Protein content of sorted wild-type eGFP-FUS droplets from human HEK293T cell lysates (1 to 237 of 2372)

Phase-separated FUS condensates were made by reducing the volume of lysates from HEK293T cells expressing wild-type eGFP-FUS. The droplets were fixed with the reversible crosslinker formaldehyde and collected by fluorescence-activated particle sorting, followed by washing. The crosslinks were then reversed and the proteins in the sorted droplets were identified.

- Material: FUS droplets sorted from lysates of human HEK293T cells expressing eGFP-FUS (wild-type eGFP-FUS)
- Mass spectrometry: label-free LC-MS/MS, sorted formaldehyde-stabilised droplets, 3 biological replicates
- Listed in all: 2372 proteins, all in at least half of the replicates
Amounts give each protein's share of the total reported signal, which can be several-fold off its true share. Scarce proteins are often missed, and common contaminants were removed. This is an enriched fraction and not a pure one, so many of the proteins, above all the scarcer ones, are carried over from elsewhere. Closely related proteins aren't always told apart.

rank,symbol,protein_id,protein,amount (%),seen_in,annotated_in
1,FUS,P35637,RNA-binding protein FUS,9.6,3/3,nucleus
2,HSP90AB1,P08238,Heat shock protein HSP 90-beta,1.8,3/3,cytoplasm and melanosome
3,TUBA1B,P68363,Tubulin alpha-1B chain,1.8,3/3,cytoplasm and cytoskeleton
4,EEF1A1/EEF1A1P5,P68104,Elongation factor 1-alpha 1,1.8,3/3,cytoplasm and nucleus
5,CLTC,Q00610,Clathrin heavy chain 1,1.7,3/3,cytoplasmic vesicle membrane and membrane
6,ACTG1,P63261,"Actin, cytoplasmic 2",1.6,3/3,cytoplasm and cytoskeleton
7,TUBB4B,P68371,Tubulin beta-4B chain,1.5,3/3,cytoplasm and cytoskeleton
8,FASN,P49327,Fatty acid synthase,1.5,3/3,cytoplasm and melanosome
9,PRKDC,P78527,DNA-dependent protein kinase catalytic subunit,1.4,3/3,nucleus and nucleolus
10,DYNC1H1,Q14204,Cytoplasmic dynein 1 heavy chain 1,1.3,3/3,cytoplasm and cytoskeleton
11,SFPQ,P23246,"Splicing factor, proline- and glutamine-rich",1.3,3/3,nucleus and cytoplasm
12,DHX9,Q08211,ATP-dependent RNA helicase A,1.1,3/3,nucleus and nucleoplasm
13,EEF2,P13639,Elongation factor 2,1,3/3,cytoplasm and nucleus
14,GAPDH,P04406,Glyceraldehyde-3-phosphate dehydrogenase,1,3/3,cytoplasm and cytosol
15,HSPD1,P10809,"60 kDa heat shock protein, mitochondrial",0.95,3/3,mitochondrion
16,VIRMA,Q69YN4,Protein virilizer homolog,0.91,3/3,nucleus and nucleoplasm
17,HSPA1B/HSPA1A,P0DMV9,Heat shock 70 kDa protein 1B,0.9,3/3,cytoplasm and cytoskeleton
18,HSP90AA1,P07900,Heat shock protein HSP 90-alpha,0.83,3/3,nucleus and cytoplasm
19,PARP1,P09874,Poly [ADP-ribose] polymerase 1,0.81,3/3,chromosome and nucleus
20,DDX5,P17844,Probable ATP-dependent RNA helicase DDX5,0.81,3/3,nucleus and nucleolus
21,MYH9,P35579,Myosin-9,0.78,3/3,cytoplasm and cytoskeleton
22,CCT2,P78371,T-complex protein 1 subunit beta,0.78,3/3,cytoplasm
23,NONO,Q15233,Non-POU domain-containing octamer-binding protein,0.78,3/3,nucleus and nucleolus
24,HNRNPK,P61978,Heterogeneous nuclear ribonucleoprotein K,0.76,3/3,cytoplasm and nucleus
25,HNRNPH1,P31943,Heterogeneous nuclear ribonucleoprotein H,0.68,3/3,nucleus and nucleoplasm
26,HNRNPU,Q00839,Heterogeneous nuclear ribonucleoprotein U,0.67,3/3,nucleus and chromosome
27,HNRNPA1/HNRNPA1L2,P09651,Heterogeneous nuclear ribonucleoprotein A1,0.61,3/3,nucleus and cytoplasm
28,PKM,P14618,Pyruvate kinase PKM,0.59,3/3,cytoplasm and nucleus
29,DDX54,Q8TDD1,ATP-dependent RNA helicase DDX54,0.59,3/3,nucleus and nucleolus
30,EPRS1,P07814,Bifunctional glutamate/proline--tRNA ligase,0.58,3/3,cytoplasm and cytosol
31,HSPA8,P11142,Heat shock cognate 71 kDa protein,0.57,3/3,cytoplasm and melanosome
32,FLNA,P21333,Filamin-A,0.55,3/3,cytoplasm and cell cortex
33,DDX3X,O00571,ATP-dependent RNA helicase DDX3X,0.54,3/3,cell membrane and nucleus
34,HNRNPA2B1,P22626,Heterogeneous nuclear ribonucleoproteins A2/B1,0.54,3/3,nucleus and nucleoplasm
35,YLPM1,P49750,YLP motif-containing protein 1,0.52,3/3,nucleus
36,SNRNP200,O75643,U5 small nuclear ribonucleoprotein 200 kDa helicase,0.5,3/3,nucleus
37,HNRNPA3,P51991,Heterogeneous nuclear ribonucleoprotein A3,0.46,3/3,nucleus
38,ENO1,P06733,Alpha-enolase,0.46,3/3,cytoplasm and cell membrane
39,TLN1,Q9Y490,Talin-1,0.46,3/3,cell projection and ruffle membrane
40,CAD,P27708,Multifunctional protein CAD,0.44,3/3,cytoplasm and nucleus
41,FLNB,O75369,Filamin-B,0.43,3/3,cytoplasm and cell cortex
42,TUBB,P07437,Tubulin beta chain,0.41,3/3,cytoplasm and cytoskeleton
43,LDHA,P00338,L-lactate dehydrogenase A chain,0.4,3/3,cytoplasm
44,PRPF8,Q6P2Q9,Pre-mRNA-processing-splicing factor 8,0.4,3/3,nucleus
45,FLOT1,O75955,Flotillin-1,0.4,3/3,cell membrane and endosome
46,HNRNPL,P14866,Heterogeneous nuclear ribonucleoprotein L,0.4,3/3,nucleus and nucleoplasm
47,UBA1,P22314,Ubiquitin-like modifier-activating enzyme 1,0.38,3/3,cytoplasm and mitochondrion
48,RBM25,P49756,RNA-binding protein 25,0.38,3/3,nucleus and cytoplasm
49,DDX17,Q92841,Probable ATP-dependent RNA helicase DDX17,0.38,3/3,nucleus and nucleolus
50,GCN1,Q92616,Stalled ribosome sensor GCN1,0.38,3/3,cytoplasm
51,LDHB,P07195,L-lactate dehydrogenase B chain,0.37,3/3,cytoplasm and mitochondrion
52,KPNB1,Q14974,Importin subunit beta-1,0.37,3/3,cytoplasm and nucleus
53,SLC25A5,P05141,ADP/ATP translocase 2,0.35,3/3,mitochondrion and membrane
54,EXOSC10,Q01780,Exosome complex component 10,0.33,3/3,cytoplasm and nucleus
55,NCL,P19338,Nucleolin,0.32,3/3,nucleus and nucleolus
56,CKB,P12277,Creatine kinase B-type,0.31,3/3,cytoplasm and cytosol
57,HSP90B1,P14625,Endoplasmin,0.31,3/3,endoplasmic reticulum and sarcoplasmic reticulum lumen
58,VIM,P08670,Vimentin,0.3,3/3,cytoplasm and cytoskeleton
59,IPO5,O00410,Importin-5,0.3,3/3,cytoplasm and nucleus
60,LRPPRC,P42704,"Leucine-rich PPR motif-containing protein, mitochondrial",0.29,3/3,mitochondrion and nucleus
61,PIKFYVE,Q9Y2I7,1-phosphatidylinositol 3-phosphate 5-kinase,0.29,3/3,endosome membrane and early endosome membrane
62,CTNNBL1,Q8WYA6,Beta-catenin-like protein 1,0.29,3/3,nucleus and cytoplasm
63,EIF4A1,P60842,Eukaryotic initiation factor 4A-I,0.28,3/3,cytoplasm and perinuclear region
64,MYH10,P35580,Myosin-10,0.28,3/3,cell projection and lamellipodium
65,SPTBN1,Q01082,"Spectrin beta chain, non-erythrocytic 1",0.27,3/3,cytoplasm and cytoskeleton
66,EEF1G,P26641,Elongation factor 1-gamma,0.27,3/3,
67,EIF3A,Q14152,Eukaryotic translation initiation factor 3 subunit A,0.27,3/3,cytoplasm
68,NPM1,P06748,Nucleophosmin,0.26,3/3,nucleus and nucleolus
69,PHGDH,O43175,D-3-phosphoglycerate dehydrogenase,0.26,3/3,
70,ATP5F1A,P25705,"ATP synthase F(1) complex subunit alpha, mitochondrial",0.26,3/3,mitochondrion and cell membrane
71,XRCC5,P13010,X-ray repair cross-complementing protein 5,0.25,3/3,nucleus and nucleolus
72,RBMX,P38159,"RNA-binding motif protein, X chromosome",0.25,3/3,nucleus
73,ATP5F1B,P06576,"ATP synthase F(1) complex subunit beta, mitochondrial",0.24,3/3,mitochondrion
74,SPTAN1,Q13813,"Spectrin alpha chain, non-erythrocytic 1",0.23,3/3,cytoplasm and cytoskeleton
75,MTHFD1,P11586,"C-1-tetrahydrofolate synthase, cytoplasmic",0.23,3/3,cytoplasm
76,CCT3,P49368,T-complex protein 1 subunit gamma,0.23,3/3,cytoplasm
77,CSE1L,P55060,Exportin-2,0.22,3/3,cytoplasm and nucleus
78,CAND1,Q86VP6,Cullin-associated NEDD8-dissociated protein 1,0.22,3/3,cytoplasm and nucleus
79,KHSRP,Q92945,Far upstream element-binding protein 2,0.22,3/3,nucleus and cytoplasm
80,IARS1,P41252,"Isoleucine--tRNA ligase, cytoplasmic",0.22,3/3,cytoplasm and cytosol
81,PLS3,P13797,Plastin-3,0.22,3/3,cytoplasm
82,HNRNPM,P52272,Heterogeneous nuclear ribonucleoprotein M,0.21,3/3,nucleus and nucleolus
83,TCP1,P17987,T-complex protein 1 subunit alpha,0.21,3/3,cytoplasm and cytosol
84,CCT6A,P40227,T-complex protein 1 subunit zeta,0.21,3/3,cytoplasm
85,PTBP1,P26599,Polypyrimidine tract-binding protein 1,0.2,3/3,nucleus
86,TOP2A,P11388,DNA topoisomerase 2-alpha,0.2,3/3,cytoplasm and nucleus
87,XPO1,O14980,Exportin-1,0.2,3/3,cytoplasm and nucleus
88,ACLY,P53396,ATP-citrate synthase,0.2,3/3,cytoplasm and cytosol
89,YWHAE,P62258,14-3-3 protein epsilon,0.2,3/3,nucleus and cytoplasm
90,RPLP0/RPLP0P6,P05388,Large ribosomal subunit protein uL10,0.2,3/3,nucleus and cytoplasm
91,PGK1,P00558,Phosphoglycerate kinase 1,0.2,3/3,cytoplasm and cytosol
92,XRCC6,P12956,X-ray repair cross-complementing protein 6,0.19,3/3,nucleus and chromosome
93,DDX39B,Q13838,Spliceosome RNA helicase DDX39B,0.19,3/3,nucleus and cytoplasm
94,DDX21,Q9NR30,Nucleolar RNA helicase 2,0.19,3/3,nucleus and nucleolus
95,CCT8,P50990,T-complex protein 1 subunit theta,0.19,3/3,cytoplasm and cytoskeleton
96,RPS3A,P61247,Small ribosomal subunit protein eS1,0.19,3/3,cytoplasm and nucleus
97,PRDX1,Q06830,Peroxiredoxin-1,0.18,3/3,cytoplasm and melanosome
98,GANAB,Q14697,Neutral alpha-glucosidase AB,0.18,3/3,endoplasmic reticulum and Golgi
99,CCT4,P50991,T-complex protein 1 subunit delta,0.18,3/3,cytoplasm and melanosome
100,RAN,P62826,GTP-binding nuclear protein Ran,0.18,3/3,nucleus and cytoplasm
101,IQGAP1,P46940,Ras GTPase-activating-like protein IQGAP1,0.18,3/3,cell membrane and nucleus
102,CANX,P27824,Calnexin,0.17,3/3,endoplasmic reticulum and mitochondrion
103,NUMA1,Q14980,Nuclear mitotic apparatus protein 1,0.17,3/3,nucleus and nucleoplasm
104,VCP,P55072,Transitional endoplasmic reticulum ATPase,0.17,3/3,cytoplasm and cytosol
105,CCT5,P48643,T-complex protein 1 subunit epsilon,0.17,3/3,cytoplasm and cytoskeleton
106,MDN1,Q9NU22,Midasin,0.17,3/3,nucleus and nucleolus
107,ATP1A1,P05023,Sodium/potassium-transporting ATPase subunit alpha-1,0.17,3/3,cell membrane and basolateral cell membrane
108,PHB1,P35232,Prohibitin 1,0.17,3/3,mitochondrion and nucleus
109,TAF15,Q92804,TATA-binding protein-associated factor 2N,0.16,3/3,nucleus and cytoplasm
110,PAICS,P22234,Bifunctional phosphoribosylaminoimidazole carboxylase/phosphoribosylaminoimidazole succinocarboxamide synthetase,0.16,3/3,
111,PDCD11,Q14690,Protein RRP5 homolog,0.16,3/3,nucleus and nucleolus
112,RPL4,P36578,Large ribosomal subunit protein uL4,0.16,3/3,cytoplasm
113,CCT7,Q99832,T-complex protein 1 subunit eta,0.16,3/3,cytoplasm
114,SF3B1,O75533,Splicing factor 3B subunit 1,0.16,3/3,nucleus
115,RBM14,Q96PK6,RNA-binding protein 14,0.15,3/3,nucleus and nucleolus
116,HSPA4,P34932,Heat shock 70 kDa protein 4,0.15,3/3,cytoplasm
117,ALDOA,P04075,Fructose-bisphosphate aldolase A,0.15,3/3,cytoplasm and myofibril
118,TUFM,P49411,"Elongation factor Tu, mitochondrial",0.15,3/3,mitochondrion
119,EIF4G1,Q04637,Eukaryotic translation initiation factor 4 gamma 1,0.15,3/3,cytoplasm and nucleus
120,RACK1,P63244,Small ribosomal subunit protein RACK1,0.15,3/3,cell membrane and cytoplasm
121,KHDRBS1,Q07666,"KH domain-containing, RNA-binding, signal transduction-associated protein 1",0.15,3/3,nucleus and cytoplasm
122,RPS3,P23396,Small ribosomal subunit protein uS3,0.15,3/3,cytoplasm and nucleus
123,RPL3,P39023,Large ribosomal subunit protein uL3,0.15,3/3,nucleus and nucleolus
124,PABPC1,P11940,Polyadenylate-binding protein 1,0.15,3/3,cytoplasm and stress granule
125,ECPAS,Q5VYK3,Proteasome adapter and scaffold protein ECM29,0.15,3/3,endoplasmic reticulum and endosome
126,USP9X,Q93008,Ubiquitin carboxyl-terminal hydrolase 9X,0.14,3/3,cytoplasm and cytosol
127,PPIA,P62937,Peptidyl-prolyl cis-trans isomerase A,0.14,3/3,cytoplasm and secreted
128,RPS4X,P62701,"Small ribosomal subunit protein eS4, X isoform",0.14,3/3,cytoplasm and nucleus
129,HNRNPD,Q14103,Heterogeneous nuclear ribonucleoprotein D0,0.14,3/3,nucleus and cytoplasm
130,CHD4,Q14839,Chromodomain-helicase-DNA-binding protein 4,0.14,3/3,nucleus and cytoplasm
131,TNPO1,Q92973,Transportin-1,0.14,3/3,cytoplasm and nucleus
132,PHB2,Q99623,Prohibitin-2,0.13,3/3,mitochondrion and cytoplasm
133,MATR3,P43243,Matrin-3,0.13,3/3,nucleus
134,TPR,P12270,Nucleoprotein TPR,0.13,3/3,nucleus and nuclear pore complex
135,PSMD2,Q13200,26S proteasome non-ATPase regulatory subunit 2,0.13,3/3,
136,HNRNPC,P07910,Heterogeneous nuclear ribonucleoproteins C1/C2,0.13,3/3,nucleus
137,HSPA5,P11021,Endoplasmic reticulum chaperone BiP,0.13,3/3,endoplasmic reticulum and melanosome
138,SND1,Q7KZF4,Staphylococcal nuclease domain-containing protein 1,0.13,3/3,cytoplasm and nucleus
139,ACTN4,O43707,Alpha-actinin-4,0.13,3/3,nucleus and cytoplasm
140,MDH2,P40926,"Malate dehydrogenase, mitochondrial",0.13,3/3,mitochondrion
141,RPN1,P04843,Dolichyl-diphosphooligosaccharide--protein glycosyltransferase subunit 1,0.12,3/3,endoplasmic reticulum and melanosome
142,TRIM28,Q13263,Transcription intermediary factor 1-beta,0.12,3/3,nucleus
143,TKT,P29401,Transketolase,0.12,3/3,
144,HSPA9,P38646,"Stress-70 protein, mitochondrial",0.12,3/3,mitochondrion and nucleus
145,VDAC1,P21796,Non-selective voltage-gated ion channel VDAC1,0.12,3/3,mitochondrion and cell membrane
146,RPS7,P62081,Small ribosomal subunit protein eS7,0.12,3/3,cytoplasm and cytoskeleton
147,GART,P22102,Trifunctional purine biosynthetic protein adenosine-3,0.12,3/3,
148,AARS1,P49588,"Alanine--tRNA ligase, cytoplasmic",0.12,3/3,cytoplasm and nucleus
149,VDAC2,P45880,Non-selective voltage-gated ion channel VDAC2,0.12,3/3,mitochondrion and membrane
150,COPA,P53621,Coatomer subunit alpha,0.12,3/3,cytoplasm and Golgi
151,HNRNPF,P52597,Heterogeneous nuclear ribonucleoprotein F,0.12,3/3,nucleus and nucleoplasm
152,PCBP2,Q15366,Poly(rC)-binding protein 2,0.12,3/3,nucleus and cytoplasm
153,RPL7,P18124,Large ribosomal subunit protein uL30,0.11,3/3,cytoplasm
154,NUP205,Q92621,Nuclear pore complex protein Nup205,0.11,3/3,nucleus and nuclear pore complex
155,RPS8,P62241,Small ribosomal subunit protein eS8,0.11,3/3,cytoplasm and membrane
156,TUBB2B,Q9BVA1,Tubulin beta-2B chain,0.11,3/3,cytoplasm and cytoskeleton
157,RPL10A,P62906,Large ribosomal subunit protein uL1,0.11,3/3,cytoplasm
158,RPS27A/UBB/UBC,P62979,Ubiquitin-ribosomal protein eS31 fusion protein,0.11,3/3,cytoplasm and nucleus
159,PSMD1,Q99460,26S proteasome non-ATPase regulatory subunit 1,0.11,3/3,
160,HUWE1,Q7Z6Z7,E3 ubiquitin-protein ligase HUWE1,0.11,3/3,cytoplasm and nucleus
161,YARS1,P54577,"Tyrosine--tRNA ligase, cytoplasmic",0.11,3/3,cytoplasm and nucleus
162,TUBB8,Q3ZCM7,Tubulin beta-8 chain,0.11,3/3,cytoplasm and cytoskeleton
163,KPNA2,P52292,Importin subunit alpha-1,0.11,3/3,cytoplasm and nucleus
164,PGAM1,P18669,Phosphoglycerate mutase 1,0.11,3/3,
165,MYBBP1A,Q9BQG0,Myb-binding protein 1A,0.11,3/3,cytoplasm and nucleus
166,LARS1,Q9P2J5,"Leucine--tRNA ligase, cytoplasmic",0.11,3/3,cytoplasm
167,SF3B3,Q15393,Splicing factor 3B subunit 3,0.11,3/3,nucleus
168,DIS3,Q9Y2L1,Exosome complex exonuclease RRP44,0.1,3/3,cytoplasm and nucleus
169,RPL8,P62917,Large ribosomal subunit protein uL2,0.1,3/3,cytoplasm
170,IMPDH2,P12268,Inosine-5'-monophosphate dehydrogenase 2,0.1,3/3,cytoplasm and nucleus
171,SMC4,Q9NTJ3,Structural maintenance of chromosomes protein 4,0.099,3/3,nucleus and cytoplasm
172,EIF5A/EIF5AL1,P63241,Eukaryotic translation initiation factor 5A-1,0.099,3/3,cytoplasm and nucleus
173,ILF3,Q12906,Interleukin enhancer-binding factor 3,0.098,3/3,nucleus and nucleolus
174,ALDH18A1,P54886,Delta-1-pyrroline-5-carboxylate synthase,0.098,3/3,mitochondrion
175,ACTC1/ACTA2/ACTG2,P68032,"Actin, alpha cardiac muscle 1",0.097,3/3,cytoplasm and cytoskeleton
176,HNRNPDL,O14979,Heterogeneous nuclear ribonucleoprotein D-like,0.097,3/3,nucleus and cytoplasm
177,MARS1,P56192,"Methionine--tRNA ligase, cytoplasmic",0.097,3/3,cytoplasm and cytosol
178,IPO7,O95373,Importin-7,0.097,3/3,cytoplasm and nucleus
179,EFTUD2,Q15029,116 kDa U5 small nuclear ribonucleoprotein component,0.097,3/3,nucleus
180,PDIA6,Q15084,Protein disulfide-isomerase A6,0.096,3/3,endoplasmic reticulum and cell membrane
181,VCL,P18206,Vinculin,0.096,3/3,cell membrane and cell junction
182,DSP,P15924,Desmoplakin,0.096,3/3,cell junction and desmosome
183,EIF3B,P55884,Eukaryotic translation initiation factor 3 subunit B,0.096,3/3,cytoplasm and stress granule
184,SUMF2,Q8NBJ7,Inactive C-alpha-formylglycine-generating enzyme 2,0.096,2/3,endoplasmic reticulum
185,TRAP1,Q12931,"Heat shock protein 75 kDa, mitochondrial",0.096,3/3,mitochondrion
186,PRDX6,P30041,Peroxiredoxin-6,0.096,3/3,cytoplasm and lysosome
187,RPSA,P08865,Small ribosomal subunit protein uS2,0.095,3/3,cell membrane and cytoplasm
188,HSPH1,Q92598,Heat shock protein 105 kDa,0.094,3/3,cytoplasm
189,PRDX4,Q13162,Peroxiredoxin-4,0.091,3/3,cytoplasm and endoplasmic reticulum
190,CPSF6,Q16630,Cleavage and polyadenylation specificity factor subunit 6,0.091,3/3,nucleus and nucleoplasm
191,GPI,P06744,Glucose-6-phosphate isomerase,0.091,3/3,cytoplasm and secreted
192,FKBP4,Q02790,Peptidyl-prolyl cis-trans isomerase FKBP4,0.091,3/3,cytoplasm and cytosol
193,ATP2A2,P16615,Sarcoplasmic/endoplasmic reticulum calcium ATPase 2,0.09,3/3,endoplasmic reticulum and sarcoplasmic reticulum membrane
194,RPS13,P62277,Small ribosomal subunit protein uS15,0.09,3/3,cytoplasm and nucleus
195,NUDT21,O43809,Cleavage and polyadenylation specificity factor subunit 5,0.09,3/3,nucleus and cytoplasm
196,PSPC1,Q8WXF1,Paraspeckle component 1,0.09,3/3,nucleus and nucleolus
197,RPL7A,P62424,Large ribosomal subunit protein eL8,0.09,3/3,cytoplasm
198,RPN2,P04844,Dolichyl-diphosphooligosaccharide--protein glycosyltransferase subunit 2,0.089,3/3,endoplasmic reticulum
199,CACYBP,Q9HB71,Calcyclin-binding protein,0.088,3/3,nucleus and cytoplasm
200,SUPT6H,Q7KZ85,Transcription elongation factor SPT6,0.087,3/3,nucleus
201,EWSR1,Q01844,RNA-binding protein EWS,0.087,3/3,nucleus and cytoplasm
202,HNRNPUL1,Q9BUJ2,Heterogeneous nuclear ribonucleoprotein U-like protein 1,0.086,3/3,nucleus
203,ARF1,P84077,ADP-ribosylation factor 1,0.086,3/3,Golgi and synapse
204,RPL15,P61313,Large ribosomal subunit protein eL15,0.086,3/3,cytoplasm
205,UPF1,Q92900,Regulator of nonsense transcripts 1,0.086,3/3,cytoplasm and p-body
206,DDX1,Q92499,ATP-dependent RNA helicase DDX1,0.082,3/3,nucleus and cytoplasm
207,RPL6,Q02878,Large ribosomal subunit protein eL6,0.081,3/3,cytoplasm and cytosol
208,ILF2,Q12905,Interleukin enhancer-binding factor 2,0.08,3/3,nucleus and nucleolus
209,GDI2,P50395,Rab GDP dissociation inhibitor beta,0.08,3/3,cytoplasm and membrane
210,CS,O75390,"Citrate synthase, mitochondrial",0.08,3/3,mitochondrion
211,RPS11,P62280,Small ribosomal subunit protein uS17,0.079,3/3,cytoplasm and nucleus
212,HNRNPH3,P31942,Heterogeneous nuclear ribonucleoprotein H3,0.079,3/3,nucleus
213,SYNCRIP,O60506,Heterogeneous nuclear ribonucleoprotein Q,0.077,3/3,cytoplasm and microsome
214,TOP2B,Q02880,DNA topoisomerase 2-beta,0.077,3/3,nucleus and nucleolus
215,HYOU1,Q9Y4L1,Hypoxia up-regulated protein 1,0.077,3/3,endoplasmic reticulum
216,PRPF19,Q9UMS4,Pre-mRNA-processing factor 19,0.077,3/3,nucleus and nucleoplasm
217,VARS1,P26640,Valine--tRNA ligase,0.077,3/3,
218,DHX30,Q7L2E3,ATP-dependent RNA helicase DHX30,0.077,3/3,cytoplasm and mitochondrion
219,IPO4,Q8TEX9,Importin-4,0.077,3/3,cytoplasm and nucleus
220,DHX15,O43143,ATP-dependent RNA helicase DHX15,0.076,3/3,nucleus and nucleolus
221,TPI1,P60174,Triosephosphate isomerase,0.074,3/3,cytoplasm
222,PDCD6IP,Q8WUM4,Programmed cell death 6-interacting protein,0.074,3/3,cytoplasm and cytosol
223,RPS16,P62249,Small ribosomal subunit protein uS9,0.074,3/3,cytoplasm and nucleus
224,MCM3,P25205,DNA replication licensing factor MCM3,0.074,3/3,nucleus and chromosome
225,H1-4,P10412,Histone H1.4,0.073,3/3,nucleus and chromosome
226,HEATR1,Q9H583,HEAT repeat-containing protein 1,0.073,3/3,nucleus and nucleolus
227,XPO5,Q9HAV4,Exportin-5,0.073,3/3,nucleus and cytoplasm
228,C1QBP,Q07021,"Complement component 1 Q subcomponent-binding protein, mitochondrial",0.073,3/3,mitochondrion and nucleus
229,U2AF2,P26368,Splicing factor U2AF 65 kDa subunit,0.072,3/3,nucleus
230,GOT2,P00505,"Aspartate aminotransferase, mitochondrial",0.072,3/3,mitochondrion and cell membrane
231,CKAP5,Q14008,Cytoskeleton-associated protein 5,0.071,3/3,cytoplasm and cytoskeleton
232,SLC25A3,Q00325,Solute carrier family 25 member 3,0.071,3/3,mitochondrion
233,STIP1,P31948,Stress-induced-phosphoprotein 1,0.07,3/3,cytoplasm and nucleus
234,YWHAZ,P63104,14-3-3 protein zeta/delta,0.07,3/3,cytoplasm and melanosome
235,PA2G4,Q9UQ80,Proliferation-associated protein 2G4,0.07,3/3,cytoplasm and nucleus
236,RPS14,P62263,Small ribosomal subunit protein uS11,0.07,3/3,cytoplasm and nucleus
237,RUVBL1,Q9Y265,RuvB-like 1,0.07,3/3,nucleus and nucleoplasm

The bait, FUS, is by far the most abundant protein in the droplets. Much of the rest of the list consists of highly abundant cellular proteins such as HSP90, tubulins, actin and EEF1A1, so comparison with the starting lysate is needed to judge which proteins are truly enriched. The droplets form in a concentrated lysate rather than in intact cells and are then stabilised by crosslinking. They contain RNA-processing and DNA-repair proteins such as SFPQ, NONO, VIRMA, PRKDC and PARP1. Values are each protein's share of the total protein signal in the sample, not absolute amounts.